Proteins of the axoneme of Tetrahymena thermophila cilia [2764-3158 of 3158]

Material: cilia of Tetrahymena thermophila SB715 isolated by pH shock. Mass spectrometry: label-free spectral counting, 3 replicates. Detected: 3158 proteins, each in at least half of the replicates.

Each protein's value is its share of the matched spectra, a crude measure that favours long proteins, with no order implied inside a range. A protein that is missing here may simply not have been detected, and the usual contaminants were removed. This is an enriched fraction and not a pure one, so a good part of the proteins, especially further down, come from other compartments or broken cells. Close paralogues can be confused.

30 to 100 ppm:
AUR1
CCDC25
DRH21
DRH30
MRNC43
PLK2
RPB5
TTHERM_000161759 CHY zinc finger protein
TTHERM_00028780 Uncharacterized protein
TTHERM_00050570 Uncharacterized protein
TTHERM_00059140 Calpain family cysteine protease
TTHERM_00069180 Plasma-membrane choline transporter
TTHERM_000848129 Uncharacterized protein
TTHERM_00085100 Cysteine desulfurase (EC 2.8.1.7) [2Fe-2S] cluster assembly
TTHERM_00101210 Uncharacterized protein
TTHERM_00112500 Transmembrane protein
TTHERM_00113310 RNA polymerase II-binding domain protein
TTHERM_00146210 Uncharacterized protein
TTHERM_00151530 Adaptin carboxy-terminal domain protein intracellular protein transport
TTHERM_00190840 Uncharacterized protein
TTHERM_00202900 Uncharacterized protein
TTHERM_00259420 SET domain protein methylation
TTHERM_00259450 Calpain family cysteine protease
TTHERM_00260670 Transmembrane protein, putative
TTHERM_00294740 Vps16, amine-terminal region protein" intracellular protein transport
TTHERM_00305400 Transmembrane protein, putative
TTHERM_00310900 Metal-dependent phosphohydrolase
TTHERM_00389860 XIAP-associated factor 1
TTHERM_00455490 Haloacid dehalogenase-like hydrolase family protein
TTHERM_00481270 AMMECR-like protein
TTHERM_00486650 Nucleotidyltransferase
TTHERM_00492990 Ubiquitinyl hydrolase 1 (EC 3.4.19.12) protein deubiquitination
TTHERM_00526720 Transmembrane protein, putative
TTHERM_00537210 Transmembrane amino acid transporter protein
TTHERM_00537430 Protein phosphatase 2C containing protein
TTHERM_00627060 Uncharacterized protein
TTHERM_00637498 TFIIB-type domain-containing protein
TTHERM_00653670 Uncharacterized protein
TTHERM_00656080 Nucleotidyl transferase family protein biosynthetic process
TTHERM_00784540 SYO1-like TPR repeats domain-containing protein
TTHERM_00856470 DOM34-interacting protein
TTHERM_00927240 Short chain dehydrogenase
TTHERM_01005140 Uncharacterized protein
TTHERM_01046840 Threonine dehydratase (EC 4.3.1.19) (Threonine deaminase) cellular amino acid biosynthetic process
TTHERM_01217200 Poly(A)+ RNA export protein mRNA export from nucleus
TTHERM_01367670 Thioredoxin
VWAT1

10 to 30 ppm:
ADA2
ANO8
ARP5
BBC30
BBC78
BNI2
BrAn-1
C9orf41
CDK15
CHD3
COQ5
CTH31
CTH5
CTR9
DESI1
DNAAF2
DRH10
DUF3228
DYH13
END5
FAND1
FARSA
FOP1
GEF1
GPN2
GPX10
GST43
HEM15
INP52�
KIN7
KTI12
MARS
MCF11
MRNC20
MRNC23
MRNC28
MRNO04
MRNO05
MRNO31
MRNO33
MRPS16
NRK28
NRK33
NUP185
ODF3L-3
OTUB1/2
PACF1
PARP7
PCNA1
PRP31
PSMD5
PTK1
PYK2
RAB2B
RAB32
RAM1�
RFC2
RPB7
RPC1
RPC19
RRM45
RRM50
RRP42
SOR3
THD2
TRM11
TRM2
TRM3
TTHERM_000030229 PWI domain protein mRNA processing
TTHERM_000050608 C3H1-type domain-containing protein
TTHERM_00006120 Uncharacterized protein
TTHERM_00006220 HVA22/TB2/DP1 family protein
TTHERM_00013360 Ankyrin repeat protein
TTHERM_000151379 Poly(A) polymerase (EC 2.7.7.19) mRNA processing
TTHERM_00016340 GRIP domain-containing protein
TTHERM_00016460 Adenylate kinase family protein 'de novo' pyrimidine nucleobase biosynthetic process
TTHERM_000188369 Divergent CRAL/TRIO domain protein
TTHERM_000242129 GNAT family acetyltransferase N-terminal peptidyl-methionine acetylation
TTHERM_000245449 Cyclic nucleotide-binding domain protein
TTHERM_000279829 Glutathione peroxidase response to oxidative stress
TTHERM_000295209 Iguana/Dzip1-like DAZ-interacting protein amine-terminal protein
TTHERM_000312369 Uncharacterized protein
TTHERM_00035180 Acetoacetate decarboxylase, putative
TTHERM_00036950 RNA-editing substrate-binding complex 8 protein HEAT repeats domain-containing protein
TTHERM_00038970 FAD/FMN-binding family oxidoreductase
TTHERM_00043840 Kelch motif protein
TTHERM_00043860 Importin, putative" protein import into nucleus
TTHERM_00043910 Transaldolase (EC 2.2.1.2) carbohydrate metabolic process
TTHERM_000439359 Protein kinase domain-containing protein
TTHERM_000471019 C2 domain protein
TTHERM_00047560 THO complex subunit 2 mRNA export from nucleus
TTHERM_00047689 Myosin-like coiled-coil protein
TTHERM_00049200 WD40 domain protein
TTHERM_000497799 rRNA processing protein (EBP2), putative" ribosome biogenesis
TTHERM_00050530 Uncharacterized protein
TTHERM_00050550 GTPase-activator protein for Ras-like GTPase endocytosis
TTHERM_000516399 Carboxy-terminal crystallin fold protein 7p
TTHERM_00056000 Uncharacterized protein
TTHERM_00059110 Roadblock/LAMTOR2 domain-containing protein
TTHERM_000627298 Cyclic nucleotide-binding domain protein
TTHERM_000664068 Ribose/galactose isomerase carbohydrate metabolic process
TTHERM_000681749 Rhodanese-like domain protein glutathione metabolic process
TTHERM_00069368 U-box protein
TTHERM_000721479 Protein arginine methyltransferase NDUFAF7 (EC 2.1.1.320)
TTHERM_000727503 N-acetyltransferase domain-containing protein
TTHERM_000755929 Nucleoporin
TTHERM_00075810 SPRY domain protein
TTHERM_00077780 Dip2/Utp12 family protein
TTHERM_000780829 Ubiquinone biosynthesis hydroxylase, UbiH/UbiF/VisC/COQ6 family protein, putative
TTHERM_00078920 Sodium hydrogen exchanger family protein, putative" sodium ion transport
TTHERM_000823849 CRAL/TRIO domain protein
TTHERM_00085510 Uncharacterized protein
TTHERM_00085660 Vacuolar protein sorting-associated protein vesicle-mediated transport
TTHERM_00086740 Transmembrane protein, putative
TTHERM_000922941 Anticodon-binding domain protein
TTHERM_00094240 Short-chain dehydrogenase/reductase SDR
TTHERM_00101320 Uncharacterized protein
TTHERM_001014709 Non-specific serine/threonine protein kinase (EC 2.7.11.1) tRNA processing
TTHERM_00106820 Microtubule-associated protein Jupiter
TTHERM_00112780 Uncharacterized protein
TTHERM_001164179 Uncharacterized protein
TTHERM_001169509 KIF-binding protein
TTHERM_00122050 FAD-binding containing protein
TTHERM_00125290 Transmembrane protein, putative
TTHERM_00125460 Monothiol glutaredoxin-S11 protein
TTHERM_00131250 Carrier protein
TTHERM_00133580 Transmembrane protein, putative
TTHERM_00133700 Calponin-like domain protein
TTHERM_00136220 Transmembrane protein, putative
TTHERM_00138580 Uncharacterized protein
TTHERM_00144840 Uncharacterized protein
TTHERM_00145040 Zinc-binding dehydrogenase family oxidoreductase
TTHERM_00147630 WD domain, G-beta repeat protein
TTHERM_00149580 50S ribosome-binding GTPase
TTHERM_00151360 TLD protein
TTHERM_00151380 ATP:guanido phosphotransferase, carboxy-terminal domain protein" phosphocreatine biosynthetic process
TTHERM_00151390 ATP:guanido phosphotransferase, carboxy-terminal domain protein" phosphocreatine biosynthetic process
TTHERM_00151580 Uncharacterized protein
TTHERM_00158240 Uncharacterized protein
TTHERM_00158380 Uncharacterized protein
TTHERM_00185560 Uncharacterized protein
TTHERM_00185570 Transmembrane protein, putative
TTHERM_00185660 EF hand protein
TTHERM_00187280 Uncharacterized protein
TTHERM_00188480 Alpha-1,3-mannosyl-glycoprotein beta-1, 2-N-acetylglucosaminyltransferase, putative
TTHERM_00191420 Serine/Threonine kinase domain protein
TTHERM_00191560 Uncharacterized protein
TTHERM_00193960 Translation initiation factor 2B subunit, eIF-2B alpha/beta/delta family protein
TTHERM_00194770 Rab-GAP TBC domain-containing protein
TTHERM_00196420 Formin-like 2 domain protein cytoskeleton organization
TTHERM_00213590 Uncharacterized protein
TTHERM_00214750 LisH domain-containing protein
TTHERM_00216090 Uncharacterized protein
TTHERM_00218490 Phosducin-like protein
TTHERM_00218570 Uncharacterized protein
TTHERM_00218690 Autophagy-related protein
TTHERM_00218840 Uncharacterized protein
TTHERM_00219270 Heat shock protein HslVU, ATPase subunit HslU, putative
TTHERM_00220780 Uncharacterized protein
TTHERM_00227350 Helicase carboxy-terminal domain protein protein import
TTHERM_00241580 AAA family ATPase
TTHERM_00242189 GTP-binding protein EngA (GTPase Der) ribosome biogenesis
TTHERM_00245120 Transmembrane protein, putative
TTHERM_00254590 Uncharacterized protein
TTHERM_00262980 Transmembrane protein
TTHERM_00263010 Serine/Threonine kinase domain protein
TTHERM_00263039 WD domain, G-beta repeat protein
TTHERM_00263440 Tat-interacting protein TIP30, putative
TTHERM_00266300 Uncharacterized protein
TTHERM_00266330 Aldo/keto reductase family oxidoreductase
TTHERM_00285290 Ubiquitin-conjugating enzyme E2
TTHERM_00294820 Uncharacterized protein
TTHERM_00295670 Embryo-abundant protein, putative
TTHERM_00298230 PHR domain protein
TTHERM_00300520 GDP dissociation inhibitor small GTPase mediated signal transduction
TTHERM_00311940 Ubiquitin-activating enzyme E1, putative" protein ubiquitination
TTHERM_00312370 Transducin, putative
TTHERM_00312480 Uncharacterized protein
TTHERM_00313030 WD domain, G-beta repeat protein
TTHERM_00316190 Type III restriction enzyme protein import
TTHERM_00316330 Protein phosphatase 2C containing protein
TTHERM_00316400 TRAF-type zinc finger protein
TTHERM_00326770 Transmembrane amino acid transporter protein
TTHERM_00338280 SURF1-like protein
TTHERM_00339780 Serine/threonine-protein phosphatase (EC 3.1.3.16)
TTHERM_00347960 Ubiquitin-conjugating enzyme
TTHERM_00348280 Cation channel family transporter
TTHERM_00361730 Metallo-beta-lactamase family protein glutathione metabolic process
TTHERM_00371110 Uncharacterized protein
TTHERM_00371140 WD domain, G-beta repeat protein
TTHERM_00378570 HCaRG protein
TTHERM_00388370 Oxygen-in-dependent coproporphyrinogen III family protein, putative
TTHERM_00405570 Transmembrane amino acid transporter protein
TTHERM_00410240 Uncharacterized protein
TTHERM_00419820 Deubiquitinating enzyme A protein deubiquitination
TTHERM_00433940 LBP/BPI/CETP family, carboxy-terminal domain protein
TTHERM_00446210 Uncharacterized protein
TTHERM_00446510 Protein phosphatase 2C containing protein
TTHERM_00448910 ADP-ribosylation factor(Arf)/Arf-like (Arl) small GTPase family protein
TTHERM_00449050 Ras family protein signal transduction
TTHERM_00450950 Ubiquitin carboxyl-terminal hydrolase family protein
TTHERM_00455120 Fes1 domain-containing protein
TTHERM_00460620 WD domain, G-beta repeat protein
TTHERM_00463890 Kazal-type proteinase inhibitor 1
TTHERM_00464990 DNA topoisomerase (EC 5.6.2.1) DNA topological change
TTHERM_00467560 RING-type zinc-finger, LisH dimerization motif protein
TTHERM_00469040 VHS domain protein
TTHERM_00483620 Kelch motif protein
TTHERM_00490590 EF hand protein
TTHERM_00492390 EF-hand domain-containing protein
TTHERM_00494750 RAP domain protein
TTHERM_00497890 Uncharacterized protein
TTHERM_00498020 Deoxynucleoside kinase
TTHERM_00502100 Emp24/gp25L/p24 family protein
TTHERM_00521980 Uncharacterized protein
TTHERM_00522760 Ribose-phosphate pyrophosphokinase nucleoside metabolic process
TTHERM_00522930 WD domain, G-beta repeat protein
TTHERM_00527447 Transmembrane protein, putative
TTHERM_00530450 Enoyl-CoA hydratase/isomerase
TTHERM_00530470 MON2-like protein protein transport
TTHERM_00532600 ESCRT-II complex subunit multivesicular body sorting pathway
TTHERM_00535170 C2 NT-type domain-containing protein
TTHERM_00535610 Transmembrane protein, putative
TTHERM_00535630 Lipoate--protein ligase (EC 6.3.1.20) protein lipoylation
TTHERM_00535830 ADP-ribosylation factor(Arf)/Arf-like (ARL) small GTPase family protein
TTHERM_00538870 MIR domain protein
TTHERM_00549510 Uncharacterized protein
TTHERM_00550720 Ubiquitin-conjugating enzyme
TTHERM_00551120 Cdc14 phosphatase-binding protein amine-terminal protein
TTHERM_00557850 Uncharacterized protein
TTHERM_00558150 Uncharacterized protein
TTHERM_00558240 Cytoplasmic tRNA 2-thiolation protein 1 (EC 2.7.7.-) (Cytoplasmic tRNA adenylyltransferase 1) protein urmylation
TTHERM_00563990 HMG box protein
TTHERM_00569100 Thioredoxin
TTHERM_00569330 Peptidase M1 family aminopeptidase
TTHERM_00575450 AAA family ATPase CDC48 subfamily protein
TTHERM_00576790 Uncharacterized protein
TTHERM_00579200 Cyclic nucleotide-binding domain protein
TTHERM_00582280 E3 ubiquitin-protein ligase (EC 2.3.2.27) ubiquitin-dependent protein catabolic process via the N-end rule pathway
TTHERM_00584660 Calpain family cysteine protease
TTHERM_00637730 Rab-GTPase-TBC domain protein
TTHERM_00641250 Uncharacterized protein
TTHERM_00655280 Uncharacterized protein
TTHERM_00655910 Thioredoxin domain protein
TTHERM_00660330 Alba protein
TTHERM_00661530 Class I/II aminotransferase biosynthetic process
TTHERM_00666520 Acyl-CoA thioester hydrolase CGI-16
TTHERM_00667010 HSA protein
TTHERM_00675720 RAP domain protein
TTHERM_00677980 RING-type domain-containing protein
TTHERM_00678600 Transmembrane amino acid transporter protein
TTHERM_00682990 STOP protein
TTHERM_00683370 EF hand protein, putative
TTHERM_00685940 NLI interacting factor-like phosphatase
TTHERM_00686180 Scavenger mRNA decapping enzyme carboxy-term-binding protein
TTHERM_00688350 RAVE protein 1 carboxy-terminal protein
TTHERM_00691670 B-box zinc finger protein
TTHERM_00691920 Exocyst complex component Sec3 exocytosis
TTHERM_00694390 Dynein motor region D1 hydrolytic ATP-binding site protein microtubule-based movement
TTHERM_00700910 Tetratricopeptide repeat protein
TTHERM_00703560 FAD-binding monooxygenase
TTHERM_00713190 Prohibitin
TTHERM_00715790 EF hand protein
TTHERM_00716040 Transmembrane protein, putative
TTHERM_00721420 Uncharacterized protein
TTHERM_00725860 CAF1 family ribonuclease
TTHERM_00725990 Transmembrane protein, putative
TTHERM_00726440 Serine/Threonine kinase domain protein
TTHERM_00727510 Uncharacterized protein
TTHERM_00731410 Uncharacterized protein
TTHERM_00732560 HYPK_UBA domain-containing protein
TTHERM_00732810 Uncharacterized protein
TTHERM_00732900 Uncharacterized protein
TTHERM_00756430 Transmembrane protein, putative
TTHERM_00760400 Pre-mRNA-splicing factor SYF1 RNA processing
TTHERM_00777390 Protein phosphatase (EC 3.1.3.16)
TTHERM_00786970 Peptidase M1 family protein
TTHERM_00787080 Ligand-effect modulator 3 LEM3 family protein
TTHERM_00794410 Uncharacterized protein
TTHERM_00794640 Kinesin-like protein microtubule-based movement
TTHERM_00809300 Type A von willebrand factor domain protein
TTHERM_00819580 WD domain, G-beta repeat protein
TTHERM_00823910 C2 domain protein
TTHERM_00833830 EF hand protein
TTHERM_00836660 50S ribosome-binding GTPase
TTHERM_00837880 Tyrosine phosphatase
TTHERM_00842450 Uncharacterized protein
TTHERM_00842650 FAD/FMN-binding family oxidoreductase
TTHERM_00842700 HECT domain ubiquitin transferase
TTHERM_00847020 Uncharacterized protein
TTHERM_00849190 Alpha/beta superfamily hydrolase
TTHERM_00849230 Poly(ADP-ribose) glycohydrolase (EC 3.2.1.143) carbohydrate metabolic process
TTHERM_00852900 Uncharacterized protein
TTHERM_00853100 UbiE/COQ5 methyltransferase methylation
TTHERM_00895780 Sec7 domain protein protein transport
TTHERM_00898220 Uncharacterized protein
TTHERM_00899430 EF-hand pair protein
TTHERM_00929510 Uncharacterized protein
TTHERM_00931970 Calpain family cysteine protease
TTHERM_00939180 Tetratricopeptide repeat protein
TTHERM_00941460 PH domain protein
TTHERM_00941500 Uncharacterized protein
TTHERM_00942970 Protein phosphatase 2C containing protein
TTHERM_00961930 EF hand protein
TTHERM_00962090 Aldo/keto reductase family oxidoreductase potassium ion transport
TTHERM_00977640 Sperm-tail PG-rich repeat protein
TTHERM_01001510 Tetratricopeptide repeat protein
TTHERM_01005210 V-type proton ATPase subunit a
TTHERM_01005260 D-beta-hydroxybutyrate dehydrogenase
TTHERM_01014570 D-isomer specific 2-hydroxyacid dehydrogenase NAD-binding protein
TTHERM_01020860 Elongation factor Tu GTP-binding domain protein
TTHERM_01027470 Folate gamma-glutamyl hydrolase (EC 3.4.19.9) glutamine metabolic process
TTHERM_01027520 Ubiquitin-conjugating enzyme
TTHERM_01035720 Transmembrane protein, putative
TTHERM_01039810 Protein kinase
TTHERM_01040900 PHR domain protein
TTHERM_01043360 CDK5RAP3-like protein, putative
TTHERM_01044640 Ubiquitinyl hydrolase 1 (EC 3.4.19.12)
TTHERM_01049360 Glutathione synthase (EC 6.3.2.3)
TTHERM_01053100 Ribonucloprotein ribosome biogenesis
TTHERM_01055560 Uncharacterized protein
TTHERM_01055640 Uncharacterized protein
TTHERM_01068140 Beta-hexosaminidase (EC 3.2.1.52) carbohydrate metabolic process
TTHERM_01079320 mRNA processing protein, putative" mitochondrial RNA metabolic process
TTHERM_01082880 Chromosome condensation regulator RCC1 repeat protein
TTHERM_01085690 PX domain protein intracellular protein transport
TTHERM_01094830 Uncharacterized protein
TTHERM_01100380 Uncharacterized protein
TTHERM_01104910 Pyridine nucleotide-disulfide oxidoreductase family protein
TTHERM_01125120 Immobilization antigen
TTHERM_01126420 Glutamate synthase, putative" glutamate biosynthetic process
TTHERM_01222570 Uncharacterized protein
TTHERM_01243490 Uncharacterized protein
TTHERM_01251240 Serine/Threonine kinase domain protein
TTHERM_01289060 Uncharacterized protein
TTHERM_01298470 Serine/Threonine kinase domain protein
TTHERM_01309100 Serine/Threonine kinase domain protein
TTHERM_01310150 Ser/thr phosphatase family protein
TTHERM_01310170 Uncharacterized protein
TTHERM_01358390 Tetratricopeptide repeat protein
TTHERM_01496780 Serine/Threonine kinase domain protein
TTHERM_01608700 AAA family ATPase
TTHERM_01609750 WD domain, G-beta repeat protein
TTHERM_01640980 Kinase domain protein
TTHERM_01731490 Leishmanolysin family protein (Fragment) cell adhesion
USPfamily-24
VPS26
WASHC1-1